**Rnf146 E3 ubiquitin-protein ligase RNF146 in Rattus norvegicus [Q5XIK5]**

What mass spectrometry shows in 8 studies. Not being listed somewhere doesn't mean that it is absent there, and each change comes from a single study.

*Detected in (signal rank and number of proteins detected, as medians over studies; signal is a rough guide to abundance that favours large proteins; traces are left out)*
* spleen — no. 1700 of 2600 (1 study)
* testis — no. 2500 of 4200 (2 studies, 1700 to 3400)
* cultured neuronal cells — no. 3400 of 6300 (1 study)
* spinal cord — no. 4200 of 7100 (1 study)
* heart — no. 4000 of 6500 (2 studies)
* lung — no. 4200 of 6400 (2 studies, 1500 to 6800)
* neurointermediate lobe of pituitary — no. 4800 of 7000 (1 study)